Title: AHK4, Histidine kinase 4, Arabidopsis thaliana [Q9C5U0]

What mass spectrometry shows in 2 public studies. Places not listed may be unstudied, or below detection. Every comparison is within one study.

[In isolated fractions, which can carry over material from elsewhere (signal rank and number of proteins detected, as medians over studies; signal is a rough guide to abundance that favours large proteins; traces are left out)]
- cultured cells, clathrin-coated vesicles	no. 970 of 3400 (1 study)

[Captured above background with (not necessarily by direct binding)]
- CASP1-TurboID vs cytosolic TurboID, in streptavidin pull-downs from roots of Arabidopsis thaliana seedlings fed biotin: 21-fold (n=3)
- CASP1-TurboID vs plasma membrane TurboID (SYP122), in streptavidin pull-downs from roots of Arabidopsis thaliana seedlings fed biotin: quantified only in CASP1-TurboID (n=3)